Bos taurus CSE1L (Exportin-2)

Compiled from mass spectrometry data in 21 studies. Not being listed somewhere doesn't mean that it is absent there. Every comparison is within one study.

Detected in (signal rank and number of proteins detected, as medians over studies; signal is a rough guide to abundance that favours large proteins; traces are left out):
- anterior pituitary — #100 of 3800 (1 study)
- MDBK cells — #160 of 3100 (1 study)
- MDBK cells (Bos taurus with Caprine alphaherpesvirus 1) — #160 of 3100 (1 study)
- granulosa cells — #260 of 4100 (1 study)
- oocytes — #140 of 700 (2 studies, 92 to 190)
- testis — #440 of 4400 (1 study)
- rumen epithelium — #370 of 3000 (1 study)
- embryo — #300 of 1700 (1 study)
- arcuate nucleus — #480 of 4300 (1 study)
- blastocyst — #490 of 2200 (2 studies, 280 to 690)
- kidney — #790 of 5200 (1 study)
- submandibular gland — #670 of 3100 (1 study)
- corpus luteum — #540 of 1700 (1 study)
- myoblasts — #1000 of 4800 (1 study)
- milk somatic cells — #650 of 1500 (1 study)
- endometrial epithelial cells — #860 of 1700 (1 study)
- skeletal muscle — #650 of 940 (1 study)
- cumulus cells — #1000 of 2100 (1 study)
- 8-12 cell embryo — #940 of 1600 (1 study)
- 4-6 cell embryo — #1000 of 1600 (1 study)

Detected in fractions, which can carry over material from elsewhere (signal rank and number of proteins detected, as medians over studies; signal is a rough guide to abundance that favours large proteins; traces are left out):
- lens cortex, insoluble fraction — #160 of 1200 (1 study)
- uterine fluid, extracellular vesicles — #350 of 2100 (1 study)

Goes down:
- conventional differentiation medium vs undifferentiated myoblasts in myoblast medium — primary bovine myoblast lines derived from skeletal muscle and expanded in culture — 1.6× (n=2)